**FA 18:1;O**

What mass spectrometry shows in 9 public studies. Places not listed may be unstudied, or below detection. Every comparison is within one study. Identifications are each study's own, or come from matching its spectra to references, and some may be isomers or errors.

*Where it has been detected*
liver (Mus musculus): 2 studies
blood serum (Homo sapiens): 1 study
blood plasma (Homo sapiens): 1 study
HOG cells (Homo sapiens): 1 study
epididymal adipose tissue (Mus musculus): 1 study
cerebral cortex (Mus musculus): 1 study
skeletal muscle (Mus musculus): 1 study
lung (Mus musculus): 1 study
lung (Mus musculus with Mycobacterium tuberculosis): 1 study
blood serum (Rattus norvegicus): 1 study
cultured cells (Trypanosoma brucei brucei): 1 study